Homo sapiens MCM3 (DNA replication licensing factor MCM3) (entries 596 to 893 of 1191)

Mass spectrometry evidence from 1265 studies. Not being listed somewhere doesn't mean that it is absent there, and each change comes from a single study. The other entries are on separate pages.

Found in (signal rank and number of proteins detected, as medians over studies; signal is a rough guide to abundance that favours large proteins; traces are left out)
ascending colon — rank 1100 of 2300 (1 study)
patient-derived glioblastoma cells — rank 1500 of 4100 (1 study)
MRC-5 cells — rank 1600 of 4700 (2 studies, 580 to 2700)
proximal tubular epithelial cells — rank 1900 of 6400 (1 study)
HFF cells infected with parasites (Toxoplasma gondii with Homo sapiens) — rank 1500 of 4000 (1 study)
proximal colon — rank 940 of 1600 (1 study)
lung — rank 2000 of 7300 (4 studies, 990 to 4000)
skeletal muscle fibers — rank 1300 of 2800 (2 studies)
OVSAHO cells — rank 1700 of 5000 (1 study)
UPMM2 cells — rank 1300 of 3000 (1 study)
distal colon — rank 950 of 1600 (1 study)
iPSC-derived dopaminergic neurons — rank 2300 of 8800 (1 study)
induced neurons — rank 1900 of 5900 (5 studies, 950 to 2600)
skin tumor — rank 2000 of 6500 (1 study)
adipose-derived stem cells — rank 1400 of 3100 (1 study)
bronchial epithelial cells — rank 1300 of 2700 (2 studies, 1000 to 1600)
retinal pigment epithelium — rank 2100 of 7100 (1 study)
B cells — rank 1400 of 2900 (3 studies, 1300 to 1800)
cardiac microtissue — rank 1500 of 3300 (1 study)
MDA-MB-436 cells — rank 1000 of 1600 (1 study)
CD4+CCR6+ T cells — rank 1800 of 5000 (1 study)
RMG-1 cells — rank 1300 of 2500 (1 study)
astrocytes — rank 1600 of 4000 (3 studies, 180 to 1900)
breast — rank 2100 of 6600 (2 studies, 690 to 3500)
skin-derived mast cells — rank 1700 of 4100 (1 study)
keratinocytes — rank 1700 of 4100 (6 studies, 510 to 2000)
H226 cells — rank 1500 of 3100 (1 study)
heart — rank 1400 of 2800 (1 study)
lung tumor — rank 1800 of 4700 (5 studies, 1300 to 3400)
liver endothelial cells — rank 2500 of 8400 (1 study)
neurons — rank 2100 of 5800 (1 study)
bone marrow mesenchymal progenitor cells — rank 1600 of 3500 (1 study)
colon mucosa — rank 1900 of 4600 (2 studies, 1500 to 2300)
bone marrow reticulocytes — rank 1200 of 1700 (1 study)
breast tumor — rank 1900 of 4400 (6 studies, 640 to 2700)
myotubes — rank 1700 of 3500 (2 studies, 1000 to 2300)
endothelial colony forming cells — rank 2600 of 8300 (1 study)
germinal vesicle oocytes — rank 2200 of 6000 (1 study)
pancreatic tumor epithelium — rank 1600 of 3200 (1 study)
iPSC-derived neurons — rank 2400 of 6800 (6 studies, 380 to 3300)
liver metastasis — rank 2400 of 7000 (1 study)
pancreatic tumor — rank 2600 of 8200 (2 studies, 2400 to 2800)
internal thoracic artery endothelial cells — rank 1600 of 3000 (1 study)
epidermis of skin equivalent — rank 1800 of 3700 (1 study)
intracellular in epithelial cells (Pseudomonas aeruginosa with Homo sapiens) — rank 1900 of 4200 (1 study)
CD8+ T cell clones — rank 1600 of 2800 (1 study)
HFE145 cells — rank 1400 of 2400 (1 study)
choroid plexus organoids — rank 2400 of 6300 (1 study)
2-cell embryo — rank 2300 of 6100 (1 study)
conventional CD4+ T cells — rank 1600 of 3000 (1 study)
prostate cancer organoids — rank 2600 of 7100 (1 study)
memory T cells — rank 2300 of 5500 (1 study)
iPSC-derived astrocytes — rank 2500 of 6800 (4 studies, 1300 to 4100)
skin — rank 1900 of 3700 (7 studies, 1000 to 3300)
pancreatic ductal adenocarcinoma xenograft (Homo sapiens with Mus musculus) — rank 1600 of 2800 (1 study)
iPSC-derived retinal pigment epithelium — rank 2700 of 7600 (1 study)
rectal cancer — rank 2000 of 4000 (1 study)
esophageal epithelium — rank 1600 of 2500 (1 study)
umbilical cord blood — rank 1500 of 2200 (1 study)
naive T cells — rank 2400 of 5400 (1 study)
monocytes — rank 1800 of 2900 (4 studies, 1600 to 2000)
MRC-5 cells (Homo sapiens with Simian adenovirus Y25 with Severe acute respiratory syndrome coronavirus 2) — rank 2500 of 5900 (1 study)
ileum — rank 1900 of 3500 (1 study)
cardiac endothelial cells — rank 3000 of 8400 (1 study)
pleura — rank 2500 of 5500 (1 study)
placental villi (Homo sapiens with Zika virus) — rank 1900 of 3200 (1 study)
MKN45 cells — rank 1600 of 2400 (1 study)
pancreatic stroma — rank 2400 of 5300 (1 study)
blood neutrophils — rank 2400 of 5000 (1 study)
monocyte-derived macrophages — rank 2700 of 5800 (4 studies, 870 to 4000)
colon — rank 2300 of 4400 (5 studies, 1500 to 3000)
intestinal epithelial cell monolayers — rank 2600 of 5500 (1 study)
melanoma tumor — rank 1800 of 2700 (1 study)
induced hepatocytes — rank 2700 of 5900 (1 study)
neutrophils — rank 1900 of 2800 (1 study)
placental villi — rank 2000 of 3200 (1 study)
thyroid gland — rank 2300 of 4100 (2 studies, 2300 to 2400)
synovial membrane — rank 3100 of 7000 (1 study)
monocytes (Homo sapiens with Zika virus) — rank 2000 of 2800 (1 study)
endometrium — rank 2300 of 4000 (1 study)
nasal mucosa — rank 2400 of 4000 (1 study)
glioblastoma tumor — rank 2100 of 3100 (1 study)
liver — rank 2800 of 5300 (5 studies, 2200 to 4800)
microglia — rank 3300 of 7200 (1 study)
QH cells — rank 2300 of 3500 (1 study)
midbrain organoids — rank 3100 of 6300 (1 study)
kidney — rank 2500 of 3900 (1 study)
blood outgrowth endothelial cells — rank 3700 of 8300 (1 study)
iPSC-derived endothelial cells — rank 3300 of 6700 (1 study)
jejunal mucosa — rank 3300 of 6400 (1 study)
exocrine pancreas parenchyma — rank 3200 of 5900 (1 study)
skin organoid epidermis — rank 3500 of 7100 (1 study)
hepatocytes — rank 3200 of 5200 (1 study)
hepatic stellate cells — rank 3600 of 6400 (1 study)
valve interstitial cells — rank 4000 of 7600 (1 study)
pancreas — rank 3600 of 6300 (2 studies, 2900 to 4300)
iPSC-derived midbrain dopaminergic neurons — rank 3800 of 6800 (2 studies, 3800 to 3900)
granulosa cells — rank 3400 of 5200 (2 studies, 2900 to 3800)
brain — rank 3800 of 6300 (1 study)
organotypic epidermis — rank 4400 of 6700 (1 study)

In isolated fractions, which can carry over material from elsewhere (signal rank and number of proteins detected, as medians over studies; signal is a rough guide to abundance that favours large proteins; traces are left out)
KBM-7 cells, chromatin — rank 80 of 3200 (1 study)
K562 cells, NP-40-soluble fraction — rank 110 of 5400 (1 study)
HEK293T cells, gel filtration complex fractions — rank 61 of 1500 (1 study)
Huh7 cells, cytoplasm — rank 120 of 5700 (1 study)
HEK293 cells, chromatin — rank 110 of 4500 (1 study)
HEK293F cells, nucleus — rank 130 of 5100 (1 study)
SU-DHL-5 cells, chromatin — rank 100 of 3400 (1 study)
primary NK cells, extracellular vesicles — rank 77 of 1700 (1 study)
HEK293 cells, soluble fraction — rank 130 of 4300 (1 study)
fibroblasts, nucleus — rank 160 of 6600 (1 study)
fibroblasts, nucleus (Homo sapiens with Murine respirovirus) — rank 180 of 6600 (1 study)
HL-60 cells, nucleus — rank 92 of 1600 (2 studies, 45 to 140)
RT4 cells, amyloid fraction — rank 86 of 1300 (1 study)
BEAS-2B cells, nucleus — rank 150 of 3600 (1 study)
HEK293 cells, nucleus — rank 98 of 1200 (1 study)
naive pluripotent stem cells, chromatin — rank 240 of 5600 (1 study)
Jurkat cells, extracellular vesicles — rank 180 of 3100 (2 studies, 150 to 210)
RPE1 cells, chromatin — rank 220 of 4600 (1 study)
HCT116 cells, nucleus — rank 190 of 3500 (3 studies, 67 to 210)
HEK293F cells, cytoplasm — rank 270 of 5700 (1 study)
HCT116 cells, cytoplasm — rank 200 of 3000 (2 studies, 110 to 290)
MOLM-13 cells, mitochondria — rank 170 of 2100 (1 study)
HL-60 cells, SMA-resistant membranes — rank 140 of 1400 (1 study)
Huh7 cells, nucleus — rank 260 of 4200 (1 study)
rhabdomyosarcoma cells, membranes — rank 270 of 4500 (1 study)
pancreatic cancer cell lines, culture medium — rank 270 of 4100 (1 study)
MIA PaCa-2 cells, membranes — rank 200 of 2300 (1 study)
KG-1a cells, SMA-resistant membranes — rank 220 of 2700 (1 study)
U2OS cells, nucleus — rank 210 of 2300 (2 studies, 100 to 320)
HEK293F cells, cytosol — rank 240 of 2900 (1 study)
virions (Zaire ebolavirus with Homo sapiens) — rank 260 of 3300 (1 study)
HEK293T cells, FUS droplets — rank 220 of 2400 (1 study)
HAP1 cells, nucleus — rank 230 of 2400 (1 study)
kidney organoids, cellular fraction — rank 300 of 4100 (1 study)
MEG-01 cells, secretome — rank 230 of 2300 (1 study)
HEK293 cells, cytosol — rank 230 of 2200 (2 studies, 160 to 300)
colorectal cancer cell lines, culture medium — rank 330 of 4100 (1 study)
SiHa cells, cytoplasm — rank 240 of 2200 (1 study)
LAPC-4 cells, extracellular vesicles — rank 400 of 5600 (1 study)
T128 cells, cell surface — rank 290 of 2800 (1 study)
fibroblasts, cytosol (Homo sapiens with Murine respirovirus) — rank 420 of 5900 (1 study)
HEK293 cells, Sarkosyl-soluble fraction — rank 320 of 3300 (1 study)
HEK293T cells, microsomes — rank 450 of 6400 (1 study)
K562 cells, lysosomal insoluble fraction — rank 340 of 3600 (1 study)
fibroblasts, cytosol — rank 460 of 6100 (1 study)
kidney organoids, extracellular matrix — rank 350 of 3500 (1 study)
Jurkat cells, nucleus — rank 260 of 1900 (1 study)
HEK293 cells, nucleoplasm — rank 360 of 3700 (2 studies, 310 to 410)
16HBE14o- cells, extracellular vesicles — rank 180 of 830 (1 study)
C-33 A cells, cytoplasm — rank 320 of 2300 (1 study)
IMR-90 cells, insoluble fraction — rank 580 of 7300 (1 study)
BLaER1 cells, chromatin — rank 470 of 4800 (1 study)
lung cancer cell lines, culture medium — rank 440 of 4100 (1 study)
U937 cells, culture medium — rank 310 of 2100 (1 study)
BEAS-2B cells, cytoplasm — rank 420 of 3800 (1 study)
MCF-7 cells, extracellular vesicles — rank 330 of 2300 (2 studies)
NCI-H358 cells in decellularized lung scaffold, extracellular matrix extract (Homo sapiens with Rattus norvegicus) — rank 380 of 3000 (1 study)
HT-1197 cells, amyloid fraction — rank 270 of 1500 (1 study)
cancer-associated fibroblasts, culture medium — rank 460 of 4100 (1 study)
metastatic melanoma tissue, extracellular vesicles — rank 570 of 6000 (1 study)
DiFi cells, extracellular nanoparticles — rank 270 of 1300 (1 study)
pancreatic cancer cell lines, cell surface — rank 450 of 3600 (1 study)
KE-37 cells, centrosomes — rank 420 of 3000 (1 study)
pancreatic cancer cell lines, nucleus — rank 420 of 2800 (1 study)
K562 cells, lysosomes — rank 530 of 3700 (1 study)
LNCaP cells, extracellular vesicles — rank 540 of 3800 (1 study)
HCT116 cells, extracellular vesicles — rank 380 of 1800 (1 study)
HEK293 cells, culture medium — rank 450 of 2500 (1 study)
BEL-1 cells, cell surface — rank 430 of 2300 (1 study)
AMO-1 cells, cell surface — rank 440 of 2400 (2 studies, 400 to 480)
SW480 cells, extracellular vesicles — rank 410 of 2000 (1 study)
THP-1 cells, culture medium — rank 410 of 2000 (1 study)
SH-SY5Y cells, extracellular neuromelanin-like granules — rank 400 of 1900 (1 study)
MIA PaCa-2 cells, culture medium — rank 490 of 2600 (2 studies, 440 to 540)
16HBE14o- cells, microvesicles — rank 600 of 3800 (1 study)
K562 cells, extracellular vesicles — rank 410 of 1700 (2 studies, 350 to 470)
KOPN-8 cells, cell surface — rank 460 of 2100 (1 study)
myoblasts, membranes — rank 550 of 3000 (1 study)
MIA PaCa-2 cells, soluble fraction — rank 450 of 2000 (1 study)
H522 cells, culture medium — rank 360 of 1300 (1 study)
COLO 205 cells, extracellular vesicles — rank 460 of 2100 (1 study)
PC-3 cells, membranes — rank 690 of 4600 (1 study)
SEM cells, cell surface — rank 510 of 2400 (1 study)
iPSC-derived cortical neurons, insoluble fraction — rank 600 of 3200 (1 study)
ARH-77 cells, cell surface — rank 530 of 2500 (1 study)
RPMI 8226 cells, cell surface — rank 580 of 2900 (2 studies, 570 to 580)
REH cells, cell surface — rank 520 of 2300 (1 study)
MDS-L cells, nucleus — rank 540 of 2400 (1 study)
EBV B lymphoblastoid cells, cell surface — rank 570 of 2700 (1 study)
HEK293T cells, extracellular vesicles — rank 510 of 2100 (3 studies, 500 to 1100)
BV-173 cells, cell surface — rank 560 of 2500 (1 study)
RPE1 cells, DNA-protein cross-links — rank 520 of 2200 (1 study)
fetal cortex cerebroids, soluble ECM fraction — rank 600 of 2800 (1 study)
foreskin fibroblasts, nucleus — rank 760 of 4500 (1 study)
OMM2.5 cells, extracellular vesicles — rank 460 of 1600 (1 study)
U2OS cells, microtubule-enriched residue — rank 620 of 2800 (1 study)
LS1034 cells, culture medium — rank 880 of 5700 (1 study)
glioblastoma cells, culture medium — rank 560 of 2300 (1 study)
PANC-1 cells, culture medium — rank 630 of 2800 (1 study)
KM12L4a cells, culture medium — rank 620 of 2700 (1 study)
HEK293 cells, exported nanoparticle-condensate complexes — rank 600 of 2500 (1 study)
iPSC-derived astrocytes, extracellular vesicles (Homo sapiens with JC polyomavirus) — rank 720 of 3600 (1 study)
L363 cells, cell surface — rank 660 of 3000 (1 study)
HEK293 cells, polysome fractions 9-10 — rank 650 of 2900 (1 study)
MOLM-14 cells, extracellular vesicles — rank 650 of 2800 (1 study)
SUP-B15 cells, cell surface — rank 600 of 2300 (1 study)
breast fibroblasts, extracellular vesicles — rank 540 of 1900 (1 study)
colorectal cancer organoids, culture medium — rank 760 of 3700 (1 study)
PNT2 cells, membranes — rank 690 of 3000 (1 study)
MDA-MB-231 cells, sheddome supernatant — rank 580 of 2100 (1 study)
HCT116 cells, culture medium — rank 630 of 2500 (1 study)
HIPEC cells, extracellular vesicles (Homo sapiens with Human betaherpesvirus 5) — rank 610 of 2300 (1 study)
PC-3 cells, extracellular vesicles — rank 780 of 3600 (1 study)
HBEC34-KT cells, culture medium — rank 930 of 5000 (1 study)
HIPEC cells, extracellular vesicles — rank 630 of 2200 (1 study)
TOM-1 cells, cell surface — rank 640 of 2300 (1 study)
SHEP21N cells, membranes — rank 770 of 3200 (1 study)
IMR-90 cells, soluble fraction — rank 1100 of 7100 (1 study)
3D bone model, culture medium — rank 660 of 2300 (1 study)
H1299 cells, nuclear inclusions — rank 800 of 3300 (1 study)
plasma cells, cell surface — rank 850 of 3500 (1 study)
RS4;11 cells, cell surface — rank 740 of 2600 (1 study)
fetal cortex cerebroids, cellular CHAPS-soluble fraction — rank 760 of 2700 (1 study)
SW480 cells, culture medium — rank 1000 of 5100 (1 study)
NCI-H358 tumoroids, extracellular matrix extract — rank 740 of 2500 (1 study)
glioblastoma cells, mitochondria-associated membranes — rank 1400 of 7500 (1 study)
HNSCC cell lines, culture medium — rank 890 of 3000 (1 study)
MDA-MB-231 cells, cytosol — rank 1100 of 4200 (1 study)
MDA-MB-231 cells, membranes — rank 1100 of 4300 (1 study)
16HBE14o- cells, microvesicles (Homo sapiens with Mycobacteroides abscessus) — rank 1200 of 4500 (1 study)
neuroblastoma xenograft, plasma membrane — rank 1200 of 4500 (1 study)
U2OS cells, mitochondria-enriched membranes — rank 1100 of 3900 (1 study)
fibroblasts, organelles — rank 1500 of 6700 (1 study)
A549 cells, early endosomes (Homo sapiens with Influenza A virus) — rank 1600 of 7400 (1 study)
iPSC-derived cardiac fibroblast matrix, decellularized extracellular matrix — rank 1500 of 5700 (1 study)
fibroblasts, organelles (Homo sapiens with Murine respirovirus) — rank 1700 of 6700 (1 study)
NGP cells, plasma membrane — rank 1600 of 5500 (1 study)

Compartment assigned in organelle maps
nucleus — NCI-H1568 cells, NCI-H1975 cells, NCI-H2009 cells, NCI-H727 cells, Flp-In 293 cells, U2OS cells, HEK293 cells, HCT116 cells
nucleosol — HCC827 cells, MCF7 cells, NCI-H322 cells

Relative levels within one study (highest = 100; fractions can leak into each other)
HCC2157 cells 100, HCC1599 cells 78, MDA-MB-453 cells 76, HCC1937 cells 72, down to SUM185PE cells 41
induced pluripotent stem cells 100, neural progenitor cells 24, cortical neurons 2
induced pluripotent stem cells 100, embryoid bodies 90, foreskin fibroblasts 33
induced pluripotent stem cells 100, HT-29 cells 53, RKO cells 41
embryonic stem cells 100, embryoid bodies 80, foreskin fibroblasts 47
embryonic stem cells 100, embryoid bodies 73, foreskin fibroblasts 47
KG-1 cells 100, THP-1 cells 81, NB4 cells 77, SET-2 cells 75, down to MM6 cells 42
SK-MEL-1 cells 100, SH-4 cells 86, RPMI-7951 cells 74, SK-MEL-3 cells 45, down to G-361 cells 24
KYSE-270 cells 100, COR-L24 cells 72, SU.86.86 cells 71, TT cells 46
PL45 cells 100, MIA PaCa-2 cells 93, Hs 766T cells 23, AsPC-1 cells 20
embryonic stem cells 100, 2102Ep cells 82, foreskin fibroblasts 5
medial ganglionic eminence 100, dorsal subventricular zone 71, lateral ganglionic eminence 55, cerebellar cortex 31, down to striatum 18
PNT2 cells membranes 100, SK-BR-3 cells membranes 23
induced pluripotent stem cells 100, HUVEC 9, iPSC-derived endothelial cells 3
fractions of trophectoderm stem cells: whole 100, nanovesicles 39
white adipose tissue 100, stromal vascular fraction 37, adipocytes 9
Hep3B cells 100, HLE cells 96, HLF cells 88, PH5CH hepatocytes 84, down to SNU-387 cells 35
Jurkat cells 100, K562 cells 87, LPS141 cells 71, NCI-H2030 cells 70, down to SK-MEL-147 cells 36
Jurkat cells 100, K562 cells 78, A549 cells 58, MCF7 cells 55, down to HepG2 cells 9
Hep3B cells 100, PH5CH-LTm cells 99, PH5CM-LTb1 cells 98, HLE cells 96, down to SNU-387 cells 34
GIN8 cells 100, GIN28 cells 71, GIN31 cells 52, astrocytes 17
GIN28 cells membranes 100, GIN8 cells membranes 65, astrocytes membranes 54, GIN31 cells membranes 39
PANC-1 cells 100, PANC-1 and stellate cell co-culture 80
A2780 cells 100, IGROV1 cells 98, CaOV3 cells 96, JHOC-5 cells 65, down to OVSAHO cells 21
fractions of neural stem cells: cytosol 100, whole 94, nucleus 42
fractions of HEK293T cells: whole 100, microsomes 62, REEP5-positive ER membrane vesicles 28
fractions of HEK293T cells: whole 100, microsomes 50, SEC61b-positive ER membrane vesicles 36
fractions of MDA-MB-231 cells: small extracellular vesicles 100, blebbisomes 55, large extracellular vesicles 49, motile vesicles 29

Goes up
human A1847 ovarian cancer cells; dBET6-resistant vs parental: 1.6-fold (n=4)
human A1847 ovarian cancer cells; thalidomide-degrader-resistant vs parental: 1.8-fold (n=4)
adrenal gland tissue from children; adrenocortical tumour vs normal adrenal tissue: 2.7-fold (n=32)
extracellular vesicles isolated from human amniotic fluid; term vs second trimester gestation: 1.9-fold (n=6)
primary human brain astrocytes cultured from healthy cortical tissue; SARS-CoV-2 infection vs mock: 1.3-fold (n=3)
primary human brain astrocytes cultured from healthy cortical tissue; HIV-1 and SARS-CoV-2 co-infection vs mock: 1.6-fold (n=3)
primary B cells isolated from human peripheral blood and cultured; EBV infection (4 days) vs uninfected: 4.8-fold (n=3)
primary B cells isolated from human peripheral blood and cultured; EBV infection (7 days) vs uninfected: 4.5-fold (n=3)
primary B cells isolated from human peripheral blood and cultured; EBV infection (14 days) vs uninfected: 3.1-fold (n=3)
primary B cells isolated from human peripheral blood and cultured; EBV infection (28 days) vs uninfected: 2.8-fold (n=3)
sorted CD14++CD16- classical blood monocytes of adults; ARDS vs healthy control: 3.6-fold (n=4)
brain organoids derived from human induced pluripotent stem cells; prototypic OROV BeAn infection vs mock: 1.6-fold (n=3)
surgically resected breast tissue from patients with triple-negative breast cancer; triple-negative breast tumor vs matched adjacent non-tumor tissue: 2.6-fold (n=9)
human C3A hepatocellular carcinoma cells; 3D culture vs 2D culture: 2.1-fold (n=3)
human CD8+ T cells isolated from peripheral blood; anti-CD3/CD28 activation with IL-2 (24 h) vs unstimulated: 11-fold (n=3)
primary chronic lymphocytic leukemia B cells from peripheral blood of patients, cultured ex vivo; 96 h after BCR stimulation vs before stimulation: 2.4-fold (n=6)
extracellular vesicles isolated from the interstitium of human colon tissue; colon tumour vs non-tumour mucosa: 2.9-fold (n=10)
colon tissue from colorectal cancer patients; colorectal cancer tumor vs adjacent normal tissue: 2.2-fold (n=45)
colorectal adenocarcinoma tissue of colorectal cancer patients vs colonic mucosa of colorectal cancer patients; colorectal adenocarcinoma vs matched benign colonic mucosa: 3.4-fold (n=15)
esophageal biopsies from people; active eosinophilic esophagitis vs controls without active disease: 1.8-fold (n=15)
esophageal epithelial biopsies from adults; eosinophilic esophagitis vs healthy control: 1.5-fold (n=10)
microdissected parenchymal regions of pancreas from pancreatic ductal adenocarcinoma patients; neoplastic parenchyma vs histologically healthy acinar parenchyma: 4.2-fold (n=9)
laser-microdissected epithelial cells from human fallopian tube lesions and high-grade serous carcinoma; invasive carcinoma vs FOXJ1-negative epithelium: 2.6-fold (n=6)
crude chromatin fraction of human HEK293 cells; heat shock vs control: 2.1-fold (n=3)
crude chromatin fraction of human HEK293 cells; heat shock followed by recovery vs control: 1.7-fold (n=3)
human HEK293T cells; MG132 vs DMSO in complete medium: 1.5-fold (n=4)
human HFF-1 foreskin fibroblasts; HCMV infection (72 h) vs mock, in wild-type cells: 1.6-fold (n=4)
human HFF-1 foreskin fibroblasts; HCMV infection (72 h) vs mock, in ZAP knockout cells: 1.8-fold (n=4)
human induced pluripotent stem cells 201B7 vs human dermal fibroblasts HDF1388 in culture; iPSC 201B7 vs parental dermal fibroblasts: 6-fold (n=3)
small extracellular vesicles from the supernatant of human iPSC-derived astrocytes; JC polyomavirus infection (day 14) vs mock infection: quantified only in JCPyV D14 (n=4)
small extracellular vesicles from the supernatant of human iPSC-derived astrocytes; JC polyomavirus infection (day 21) vs mock infection: quantified only in JCPyV D21 (n=4)